Homo sapiens TOPORS – E3 ubiquitin-protein ligase Topors

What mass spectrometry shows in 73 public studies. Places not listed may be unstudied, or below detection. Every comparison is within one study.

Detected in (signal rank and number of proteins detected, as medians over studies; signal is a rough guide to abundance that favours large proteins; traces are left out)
* trophectoderm-like cells: #1400 of 8600 (1 study)
* skin tumor: #2200 of 6500 (1 study)
* Jurkat cells: #3900 of 7700 (1 study)
* K562 cells: #4200 of 8300 (2 studies, 3800 to 4700)
* A673 cells: #3700 of 6300 (1 study)
* A549 cells (Homo sapiens with Influenza B virus): #3500 of 5300 (1 study)
* HEK293 cells: #4600 of 8900 (3 studies, 4000 to 6400)
* OCI-Ly1 cells: #4400 of 7900 (1 study)
* A549 cells: #4600 of 8100 (3 studies, 4400 to 6500)
* N/TERT-1 keratinocytes: #4300 of 6900 (1 study)
* JJN-3 cells: #4900 of 8400 (1 study)
* HEK293T cells: #4700 of 7600 (3 studies, 3800 to 6800)
* MDA-MB-231 cells: #4400 of 6400 (1 study)
* Flp-In T-REx 293 cells: #5100 of 8300 (1 study)
* HT-29 cells: #4900 of 7500 (1 study)
* NCI-H929 cells: #5200 of 8500 (1 study)
* induced pluripotent stem cells: #4900 of 7300 (3 studies, 4600 to 5200)
* embryoid bodies: #4900 of 7200 (1 study)
* RKO cells: #4800 of 7000 (1 study)
* articular chondrocytes: #4900 of 7200 (1 study)
* RC-K8 cells: #5300 of 7800 (1 study)
* MM.1S cells: #5500 of 8300 (1 study)
* HCT116 cells: #6400 of 11000 (1 study)
* T-REx-293 cells: #6000 of 8900 (1 study)
* iPSC-derived cardiomyocytes: #7000 of 11000 (1 study)
* 1321N1 cells: #7200 of 11000 (1 study)
* SK-MEL-28 cells: #7400 of 11000 (1 study)

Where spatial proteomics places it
* nucleus: NCI-H1975 cells, NCI-H2009 cells
* nucleus/chromatin: U2OS cells

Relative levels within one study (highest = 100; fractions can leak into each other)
* HCC70 cells 100, BT-549 cells 87, HCC1937 cells 84, HCC1187 cells 70, down to SK-BR-3 cells 55
* Jurkat cells 100, A3 cells 85, REH cells 82, MOLT-14 cells 74, down to COG-LL-394h cells 39

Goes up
* EBV infection (2 days) vs uninfected, in primary B cells isolated from human peripheral blood and cultured: 1.8x (n=3)
* chronic heat stress 39 °C for 1 day vs 37 °C, wild type, in human HEK293T cells: 1.8x (n=3)
* chronic heat stress 39 °C for 1 day vs 37 °C, Hsp90α knockout, in human HEK293T cells: 2.7x (n=3)
* MG132 vs DMSO in complete medium, in human HEK293T cells: 2x (n=4)
* MG132 (from 2 h after infection) vs no MG132, in vaccinia virus infection at 12 h, in human HFFF-TERT fibroblasts: 1.9x (n=3)
* IFN-γ (24 h) vs no IFN-γ, both with negative control siRNA, in human NCI-H1944 lung adenocarcinoma cells: 1.3x (n=3)
* IFN-γ (48 h) vs no IFN-γ, both with negative control siRNA, in human NCI-H1944 lung adenocarcinoma cells: 1.5x (n=3)
* MVA infection with cytosine arabinoside (12 h) vs mock-infected (12 h), in PMA-differentiated human THP-1 macrophages: 1.3x (n=2)
* H2O2 (20 min) vs untreated, in chromatin fraction of human U2OS cells: 1.6x (n=4)

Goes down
* A. baumannii outer membrane vesicles (100 μg/ml, 3 h) vs PBS, in human A549 lung epithelial cells: 1.5x (n=5)
* covalent PIN1 inhibitor CL41 vs DMSO, in cultured human cells: 2.1x (n=2)
* covalent PIN1 inhibitor CL71 vs DMSO, in cultured human cells: 1.7x (n=2)
* cycloheximide (100 µg/ml, 24 h) vs DMSO, in human HEK293 cells: 1.4x (n=3)
* COX6B1 knockout vs wild type, in human HEK293 cells: 1.8x (n=3)
* MLN4924 vs DMSO in cysteine-free medium, in human HEK293T cells: 1.9x (n=4)
* PHD2 and GSTP1 double knockout vs control, in human HT29 colorectal cancer cells: 1.9x (n=3)
* induced hepatocytes vs iPSCs, both control, in induced hepatocytes differentiated from human iPSCs in culture vs human induced pluripotent stem cells: quantified only in iPSC control (n=5)
* day 2 vs day 0 of neuronal differentiation, in H9 human embryonic stem cells differentiating into induced neurons by NGN2 induction: 1.4x (n=2)
* day 4 vs day 0 of neuronal differentiation, in H9 human embryonic stem cells differentiating into induced neurons by NGN2 induction: 1.5x (n=2)
* day 6 vs day 0 of neuronal differentiation, in H9 human embryonic stem cells differentiating into induced neurons by NGN2 induction: 1.4x (n=2)
* day 8 vs day 0 of neuronal differentiation, in H9 human embryonic stem cells differentiating into induced neurons by NGN2 induction: 1.7x (n=2); this study has 2 more such comparisons
* day 14 of neuronal induction vs undifferentiated iPSCs, in human iPSC-derived cells carrying doxycycline-inducible NGN2, cultured feeder-free: 2.1x (n=3)
* lesional vs non-lesional skin of psoriasis patients, in laser-microdissected inner epidermis (excluding stratum corneum) of human skin biopsies: 2.1x (n=8)
* STARD7 shRNA knockdown vs control shRNA, in human MCF7 breast cancer cells: 1.6x (n=3)
* palbociclib (7 days) vs DMSO, in serum-containing medium, in human MDA-MB-231 breast cancer cells: 1.6x (n=2)
* palbociclib (7 days) vs DMSO, serum-free medium for the last 24 h, in human MDA-MB-231 breast cancer cells: 1.5x (n=3)
* E14 (1 µM, 18 h) vs DMSO, in human MM.1S multiple myeloma cells: 1.6x (n=4)
* PRLX-93936 (500 nM, 10 h) vs DMSO, in human PANC-1 pancreatic cancer cells: 1.6x (n=3)
* RMC-7977 (168 h) vs DMSO, in human PANC-1 pancreatic cancer cells: 2x (n=3)
* compound T (48 h) vs DMSO, in human PC3 cells: 2.6x (n=3)
* differentiation for 10 days vs undifferentiated, wild type, in human SH-SY5Y neuroblastoma cells: 1.6x (n=3)
* 4 days vs 0 min of differentiation, in human pluripotent stem cells differentiating into cerebral organoids: 1.5x (n=4)
* 8 days vs 0 min of differentiation, in human pluripotent stem cells differentiating into cerebral organoids: 1.4x (n=4)
* 40 nM bis-HTE-dd-cGAMP for 18 h vs untreated, in human THP-1 monocytic cells: 1.5x (n=4)

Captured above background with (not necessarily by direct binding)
* anti-HTT antibody pull-down vs anti-GFP antibody pull-down, in anti-immunoprecipitates from human iPSC-derived striatal neurons: 2.2x (n=12)
* MYB ChIP vs IgG ChIP, both dTAG-treated, in ChIP pull-downs of crosslinked chromatin from human Jurkat cells: quantified only in dTAG MYB (n=4)
* EZH2 ProtA-TurboID vs IgG control, after DMSO, in human NCI-H69 small cell lung cancer cells: 2.7x (n=3)
* TurboID-TRIM52 pull-down vs TurboID-EGFP pull-down, both with epoxomicin, in streptavidin pull-downs of biotinylated proteins from human RKO cells expressing TurboID-TRIM52 vs streptavidin pull-downs of biotinylated proteins from human RKO cells expressing TurboID-EGFP: 2.7x (n=3)

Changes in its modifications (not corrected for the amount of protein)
* S194 phosphorylation (Q9NS56): 30 min anti-IgM stimulation vs unstimulated, both with DMSO solvent, in human BL-2 Burkitt lymphoma cells: 1.3x lower (n=2)
* S194 phosphorylation (Q9NS56): copanlisib plus subasumstat (24 h) vs vehicle control (24 h), in human pancreatic ductal adenocarcinoma cells: 2.9x higher (n=3)
* S194 phosphorylation (Q9NS56): DYRK1A(WT)-SFB overexpression vs parental, in human RPE-1 retinal pigment epithelial cells: 1.8x lower (n=4)
* S194 phosphorylation (Q9NS56): kinase-dead DYRK1A(K188R)-SFB vs wild-type DYRK1A-SFB overexpression, in human RPE-1 retinal pigment epithelial cells: 1.8x higher (n=4)
* S209 phosphorylation (Q9NS56): 10% serum (10 min) vs untreated, in human HaCaT cells: 4.9x higher (n=4)
* S567 phosphorylation (Q9NS56): cisplatin for 24 h vs untreated, V5-CT45 cells, in human OVCAR5 ovarian cancer cells: 1.7x higher (n=4)
* S570 phosphorylation (Q9NS56): copanlisib plus subasumstat (24 h) vs vehicle control (24 h), in human pancreatic ductal adenocarcinoma cells: 1.7x higher (n=3)
* S570 phosphorylation (Q9NS56): USP7 inhibitor (4 h) vs untreated, in human retinal pigment epithelial cells: 1.3x lower (n=2)
* S585 phosphorylation (Q9NS56): hypoxia and glucose deprivation vs normoxia and glucose-replete, in human 5637 bladder cancer cells: 1.8x lower (n=3)
* S585 phosphorylation (Q9NS56): differentiated adipocytes (solvent) vs preadipocytes, in differentiated human SGBS adipocytes at day 12 vs human SGBS preadipocytes: quantified only in preadipocytes (n=4)
* S718 phosphorylation (Q9NS56): vvDD-IL2 vaccinia virus infection vs mock, in human PANC-1 pancreatic carcinoma cells: 1.7x lower (n=4)
* S718 phosphorylation (Q9NS56): kinase-dead DYRK1A(K188R)-SFB vs wild-type DYRK1A-SFB overexpression, in human RPE-1 retinal pigment epithelial cells: 1.7x higher (n=4)
* S735 and/or S736 phosphorylation (Q9NS56): doxycycline-induced KRAS G12D vs vehicle, in human iPSC-derived alveolar epithelial type 2 cells carrying doxycycline-inducible KRAS G12D: 1.5x lower (n=4)
* S81 phosphorylation (Q9NS56): cisplatin for 24 h vs untreated, V5-CT45 cells, in human OVCAR5 ovarian cancer cells: 2.4x lower (n=4)
* S81 phosphorylation (Q9NS56): vvDD-IL2 vaccinia virus infection vs mock, in human PANC-1 pancreatic carcinoma cells: 1.4x lower (n=4)
* S9 phosphorylation (Q9NS56): 10% serum (10 min) vs untreated, in human cardiac myocytes (HCM) in culture: 2.2x lower (n=4)
* S9 phosphorylation (Q9NS56): activation for 6 h vs unstimulated, in human Jurkat T cells: 1.6x lower (n=3)
* S9 phosphorylation (Q9NS56): cisplatin for 24 h vs untreated, V5 control cells, in human OVCAR5 ovarian cancer cells: quantified only in V5 untreated (n=4)
* S9 phosphorylation (Q9NS56): LB-100 (4 µM, 12 h) vs untreated, in human SW-480 colorectal adenocarcinoma cells: 2.7x higher (n=4)
* S912 and/or S914 phosphorylation (Q9NS56): cisplatin for 24 h vs untreated, V5-CT45 cells, in human OVCAR5 ovarian cancer cells: 1.7x higher (n=4)
* S98 phosphorylation (Q9NS56): hypoxia and glucose deprivation vs normoxia and glucose-replete, in human 5637 bladder cancer cells: 2.2x lower (n=3)
* S98 phosphorylation (Q9NS56): CT45 siRNA vs control siRNA, carboplatin, in human 59M ovarian cancer cells: 1.6x lower (n=4)
* S98 phosphorylation (Q9NS56): Salmonella infection (30 min) vs uninfected, in human HCT116 cells: 1.7x lower (n=3)
* S98 phosphorylation (Q9NS56): cisplatin for 24 h vs untreated, V5-CT45 cells, in human OVCAR5 ovarian cancer cells: 1.8x lower (n=4)
* S98 phosphorylation (Q9NS56): USP7 inhibitor (4 h) vs untreated, in human retinal pigment epithelial cells: 1.4x lower (n=2)
* S98 phosphorylation (Q9NS56): DYRK1B-SFB overexpression (doxycycline, 36 h) vs DYRK1B control line, in human RPE1 epithelial cells: 1.3x higher (n=2)
* T173 phosphorylation (Q9NS56): vvDD-IL2 vaccinia virus infection vs mock, in human PANC-1 pancreatic carcinoma cells: 1.5x lower (n=4)
* T173 phosphorylation (Q9NS56): copanlisib plus subasumstat (24 h) vs vehicle control (24 h), in human pancreatic ductal adenocarcinoma cells: 1.6x higher (n=3)
* T205 phosphorylation (Q9NS56): 10% serum (10 min) vs untreated, in human ML-1 cells: 7.4x lower (n=4)